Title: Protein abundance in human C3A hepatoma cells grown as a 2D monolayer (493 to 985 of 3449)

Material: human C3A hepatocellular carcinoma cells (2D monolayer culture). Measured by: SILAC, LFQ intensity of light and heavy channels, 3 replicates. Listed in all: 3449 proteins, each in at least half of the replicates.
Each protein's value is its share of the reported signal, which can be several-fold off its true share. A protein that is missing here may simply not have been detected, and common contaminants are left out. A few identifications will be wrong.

COPG1: 0.051%; LMNB1: 0.051%; LMAN1: 0.051%; RAI14: 0.05%; SEC31A: 0.05%; COX5A: 0.05%; GLUL: 0.05%; SRSF1: 0.05%; NUCKS1: 0.05%; TST: 0.05%; ACOX1: 0.05%; MACROH2A1: 0.05%; NOP58: 0.05%; HNRNPH1: 0.05%; ERH: 0.05%; MAP4K4: 0.05%; APOE: 0.05%; TOP1: 0.05%; LMNB2: 0.05%; ICAM1: 0.049%; ST13/ST13P5/ST13P4: 0.049%.
HSD17B11: 0.049%; ASAH1: 0.049%; ACAA2: 0.049%; CNDP2: 0.049%; TOMM40: 0.049%; SEC24C: 0.048%; SRC: 0.048%; NDUFB5: 0.048%; NUDC: 0.048%; CEACAM1: 0.048%; PTMS: 0.048%; HSPA4: 0.048%; PPP1CA: 0.048%; MAGED1: 0.048%; SLC1A5: 0.048%; TRIM28: 0.048%; ARPC2: 0.048%; RHOA: 0.048%; NUP107: 0.047%; PSMB3: 0.047%; ACLY: 0.047%.
PSMA7: 0.047%; LYPLA2: 0.047%; EEA1: 0.047%; SNU13: 0.047%; MATR3: 0.047%; PSMC4: 0.047%; NME1: 0.047%; ATP5F1C: 0.047%; CRAT: 0.047%; SEC23A: 0.047%; GRPEL1: 0.047%; GSTA1: 0.047%; CNP: 0.046%; DDX17: 0.046%; SRSF6: 0.046%; ACO2: 0.046%; PAICS: 0.046%; CAPZA1: 0.046%; C3: 0.046%; ATP1B1: 0.046%; PSPH: 0.046%.
ACADM: 0.046%; CORO1C: 0.046%; RPL36AL: 0.046%; RPL28: 0.046%; ATP5IF1: 0.046%; HMGB2: 0.046%; SNRPD2: 0.046%; DARS1: 0.045%; PRKAR2A: 0.045%; TARS1: 0.045%; ALDH6A1: 0.045%; ALDH5A1: 0.045%; COPB1: 0.045%; CES1: 0.045%; HDGF: 0.044%; PSMA1: 0.044%; FH: 0.044%; C4B: 0.044%; CLIC4: 0.044%; MYH14: 0.044%; SAR1A: 0.044%.
HMGA2: 0.044%; CDC42: 0.044%; MARS1: 0.044%; PGRMC1: 0.044%; COMT: 0.043%; RARS1: 0.043%; ARPC3: 0.043%; DYNC1H1: 0.043%; RAB10: 0.043%; GLB1: 0.043%; EEF1D: 0.043%; MAP4: 0.043%; SUCLG1: 0.043%; RPS21: 0.043%; SSR4: 0.043%; CHDH: 0.043%; CHMP4B: 0.042%; HP1BP3: 0.042%; GLDC: 0.042%; AIMP1: 0.042%; GLRX: 0.042%.
MYH9: 0.042%; CSTB: 0.042%; IARS2: 0.042%; PSMB1: 0.042%; ACAT1: 0.042%; PCYT2: 0.042%; CACYBP: 0.042%; SARS2: 0.042%; NPEPPS: 0.042%; RAP1B/RAP1BL: 0.042%; GSTT1: 0.041%; HADH: 0.041%; RTN4: 0.041%; GSS: 0.041%; RBM8A: 0.041%; SLIRP: 0.041%; KHSRP: 0.041%; PRDX4: 0.041%; ALDOC: 0.041%; ABCB1: 0.041%; NMD3: 0.041%.
PMPCA: 0.041%; GAA: 0.041%; MAOB: 0.041%; FSCN1: 0.041%; SFXN1: 0.041%; PYGB: 0.04%; RANBP1: 0.04%; CTNNB1: 0.04%; RPS29: 0.04%; CPNE1: 0.04%; TLN1: 0.04%; RDX: 0.04%; RPRD1B: 0.04%; PSMC5: 0.04%; ARPC1B: 0.04%; HAGH: 0.04%; IQGAP2: 0.04%; DTYMK: 0.04%; OTUB1: 0.039%; PSMD2: 0.039%; ARPC4: 0.039%.
SSR3: 0.039%; ATP5PD: 0.039%; CPPED1: 0.039%; PTGES3: 0.039%; SERBP1: 0.039%; COA3: 0.039%; COX6C: 0.039%; SARS1: 0.039%; CHCHD3: 0.039%; AGT: 0.039%; TUBB8: 0.039%; EEF1E1: 0.039%; MTHFD1: 0.039%; HNRNPA0: 0.039%; MTTP: 0.038%; FN3K: 0.038%; IGF2R: 0.038%; KTN1: 0.038%; DDX3X: 0.038%; GRHPR: 0.038%; RPS27L: 0.038%.
BANF1: 0.038%; RETSAT: 0.038%; ACTR3: 0.038%; MARCKS: 0.038%; NDUFAB1: 0.038%; ALDH1A2: 0.038%; KARS1: 0.038%; DSTN: 0.038%; PRMT1: 0.038%; EHD1: 0.038%; SQOR: 0.037%; PECR: 0.037%; GFPT1: 0.037%; LAMP2: 0.037%; TPP1: 0.037%; ACTR1A: 0.037%; IDH3A: 0.037%; CYCS: 0.037%; EFTUD2: 0.037%; UQCRFS1/UQCRFS1P1: 0.037%; HDLBP: 0.037%.
LETM1: 0.037%; DHX9: 0.037%; TMED7: 0.037%; DPYSL2: 0.037%; TMED9: 0.037%; TSN: 0.037%; RAB7A: 0.037%; CBX3: 0.037%; PSMA6: 0.037%; DDAH1: 0.037%; MANF: 0.036%; IGSF1: 0.036%; HSDL2: 0.036%; EIF3M: 0.036%; ENTPD5: 0.036%; CAPZB: 0.036%; ARHGAP1: 0.036%; SUPT16H: 0.036%; CD2AP: 0.036%; FLOT2: 0.036%; RAB5C: 0.036%.
ATP2A2: 0.036%; ERLIN2: 0.036%; CTNND1: 0.036%; CAND1: 0.036%; PABPC4: 0.036%; RAC1: 0.036%; TIMM44: 0.036%; ADK: 0.036%; LRRC47: 0.036%; GLS: 0.035%; MYBBP1A: 0.035%; CTTN: 0.035%; TRA2B: 0.035%; RTCB: 0.035%; LMAN2: 0.035%; VAMP8: 0.035%; FAM162A: 0.035%; MGST1: 0.035%; GLO1: 0.035%; CRIP1: 0.035%; NDUFA4: 0.035%.
NASP: 0.035%; TECR: 0.034%; SAFB: 0.034%; TPM3: 0.034%; COPB2: 0.034%; ARL1: 0.034%; GSN: 0.034%; OAT: 0.034%; PDCD6IP: 0.034%; LSM4: 0.034%; EIF2S2: 0.034%; ARCN1: 0.034%; PSMA3: 0.034%; GFUS: 0.034%; SNRNP200: 0.034%; PDLIM1: 0.034%; EIF5B: 0.033%; PON2: 0.033%; IARS1: 0.033%; CMPK1: 0.033%; ACTR2: 0.033%.
YWHAH: 0.033%; ISYNA1: 0.033%; TRIM25: 0.033%; SF3B2: 0.033%; PDCD6: 0.033%; TFAM: 0.033%; UQCRB: 0.033%; PSMF1: 0.032%; PEG3: 0.032%; PSMA2: 0.032%; SEC23IP: 0.032%; TOMM22: 0.032%; OGDH: 0.032%; ACOT7: 0.032%; PSMD12: 0.032%; GLOD4: 0.032%; PDHB: 0.032%; PPA1: 0.032%; AIMP2: 0.032%; SCO1: 0.032%; TMX1: 0.032%.
COX6B1: 0.032%; HSP90AB2P: 0.032%; AFG3L2: 0.032%; PGRMC2: 0.032%; SDHB: 0.032%; DNAJA1: 0.032%; SUCLG2: 0.031%; PCBD1: 0.031%; DDT/DDTL: 0.031%; RUVBL1: 0.031%; BOLA2: 0.031%; SEC61B: 0.031%; MYDGF: 0.031%; PARP1: 0.031%; MTCH1: 0.031%; TAF15: 0.031%; EIF4E: 0.031%; ATP5MG: 0.031%; SGSH: 0.031%; NDUFS1: 0.031%; MAGOHB: 0.031%.
APEH: 0.031%; GCN1: 0.031%; CCDC47: 0.031%; FUCA1: 0.031%; USP5: 0.031%; SNX3: 0.031%; ASPH: 0.031%; EIF4G1: 0.031%; DHX15: 0.031%; G3BP1: 0.031%; ENO2: 0.031%; AKR1B1: 0.031%; PRPF19: 0.031%; PSMC3: 0.031%; GART: 0.031%; DYNLL1: 0.031%; HIBADH: 0.03%; PELO: 0.03%; PRKACA/PRKACB: 0.03%; SRP68: 0.03%; PYGL: 0.03%.
VPS29: 0.03%; THRAP3: 0.03%; GATD3: 0.03%; CMC1: 0.03%; VPS35: 0.03%; GNG5: 0.03%; RUVBL2: 0.03%; PFKL: 0.03%; TBCB: 0.03%; F11R: 0.03%; XPNPEP1: 0.03%; ESD: 0.03%; VAPB: 0.03%; CDC37: 0.03%; MCCC2: 0.03%; COPZ1: 0.03%; CAPNS1: 0.03%; QARS1: 0.03%; MRPL12: 0.03%; UMPS: 0.03%; TNPO1: 0.03%.
MVP: 0.03%; GK/GK3: 0.03%; NCLN: 0.03%; AP1M1: 0.03%; BABAM1: 0.03%; S100A11: 0.03%; RAB11B/RAB11A: 0.029%; HMGN2: 0.029%; MTX1: 0.029%; LARP1: 0.029%; TWF2: 0.029%; FAHD1: 0.029%; PNPO: 0.029%; ADSL: 0.029%; ADAR: 0.029%; LTA4H: 0.029%; CBR1: 0.029%; HGD: 0.029%; GNAS: 0.029%; HEXB: 0.029%; TPR: 0.029%.
YBX1: 0.029%; RAD23B: 0.029%; H3C1/H3-4/H3-5: 0.029%; PGLS: 0.029%; NUCB1: 0.029%; HK2: 0.029%; S100A4: 0.029%; AP2B1: 0.029%; HNRNPUL1: 0.029%; DIABLO: 0.029%; DDX19B: 0.029%; IGF2BP3: 0.029%; PTPN1: 0.029%; EDF1: 0.029%; CAPN1: 0.029%; PSMC1: 0.029%; MYL6: 0.028%; PPP1CC: 0.028%; IVD: 0.028%; HM13: 0.028%; TM9SF4: 0.028%.
RBM14: 0.028%; DPP3: 0.028%; ALDH3A2: 0.028%; ACOT1: 0.028%; ABRACL: 0.028%; TARDBP: 0.028%; PSMD1: 0.028%; EIF3C/EIF3CL: 0.028%; SNRNP70: 0.028%; DDX27: 0.028%; MRTO4: 0.028%; PSMD4: 0.028%; NT5DC3: 0.028%; USP7: 0.028%; GLG1: 0.028%; NSDHL: 0.028%; CPT2: 0.028%; RHOG: 0.028%; SPCS2: 0.028%; LGALS1: 0.028%; RPS6KA3: 0.028%.
CPSF6: 0.027%; TMCO1: 0.027%; EIF2S3: 0.027%; PSMD8: 0.027%; SSBP1: 0.027%; NDUFS3: 0.027%; NUDT21: 0.027%; CAPZA2: 0.027%; SRPRB: 0.027%; SF3B1: 0.027%; ELOC: 0.027%; STT3A: 0.027%; PIPOX: 0.027%; PMPCB: 0.027%; TTC38: 0.027%; ASNS: 0.027%; CTNNA1: 0.027%; MTHFD2: 0.027%; PPM1G: 0.027%; CRYL1: 0.027%; TXNDC12: 0.027%.
ISOC2: 0.027%; ACOT13: 0.027%; RBM39: 0.027%; SNX5: 0.027%; EIF3G: 0.027%; PSMD3: 0.027%; MRPL46: 0.027%; GALE: 0.027%; SF1: 0.027%; VCL: 0.027%; MYO1B: 0.026%; UBE2O: 0.026%; SORD: 0.026%; LBR: 0.026%; ACSL3: 0.026%; ELAVL1: 0.026%; SF3B3: 0.026%; EHHADH: 0.026%; BAX: 0.026%; VTA1: 0.026%; TOMM70: 0.026%.
GNPDA1: 0.026%; PITRM1: 0.026%; HNRNPH3: 0.026%; ATP6V1A: 0.026%; EPHX2: 0.026%; GGH: 0.026%; LARS1: 0.026%; IGF2BP2: 0.026%; DDI2: 0.026%; SEPTIN9: 0.026%; ERGIC1: 0.026%; NPLOC4: 0.026%; ABCF1: 0.026%; ACSS1: 0.026%; UQCRC1: 0.026%; PPP1CB: 0.026%; POFUT1: 0.026%; BTF3: 0.026%; EIF3B: 0.026%; PSMD13: 0.026%; CD59: 0.026%.
STRAP: 0.026%; ADH4: 0.026%; CYP27A1: 0.026%; AHNAK: 0.026%; NNT: 0.026%; HACD3: 0.026%; EIF3H: 0.026%; ACP1: 0.026%; PAFAH1B2: 0.026%; SEPTIN7: 0.026%; PLEC: 0.026%; PLOD1: 0.025%; SCRN1: 0.025%; MACROH2A2: 0.025%; COPE: 0.025%; SLK: 0.025%; TTLL12: 0.025%; NIP7: 0.025%; BLVRA: 0.025%; SLC25A10: 0.025%; HMGB3: 0.025%.
REEP6: 0.025%; HNRNPUL2: 0.025%; MRPL3: 0.025%; UBFD1: 0.025%; SPR: 0.025%; HEXA: 0.025%; HTRA2: 0.025%; SARNP: 0.025%; UQCRH: 0.025%; EIF2S1: 0.025%.